# Pcdh17 (Protocadherin 17) in Rattus norvegicus

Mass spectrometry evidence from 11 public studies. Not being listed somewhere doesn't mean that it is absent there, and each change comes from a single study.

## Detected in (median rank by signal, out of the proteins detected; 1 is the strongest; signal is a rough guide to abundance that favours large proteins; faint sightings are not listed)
* medial prefrontal cortex  no. 2100 of 4500 (1 study)
* spinal cord  no. 2800 of 7100 (1 study)
* cortical neurons  no. 2300 of 4700 (1 study)
* frontal cortex  no. 2900 of 5800 (2 studies, 2500 to 3300)
* neurointermediate lobe of pituitary  no. 3300 of 7400 (2 studies, 2900 to 3800)
* hippocampus  no. 3900 of 8000 (3 studies, 3300 to 5300)
* medial amygdala  no. 3000 of 4500 (1 study)

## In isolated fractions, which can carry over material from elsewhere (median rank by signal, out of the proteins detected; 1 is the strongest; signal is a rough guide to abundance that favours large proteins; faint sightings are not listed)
* frontal cortex, synaptosomes  no. 2000 of 6700 (1 study)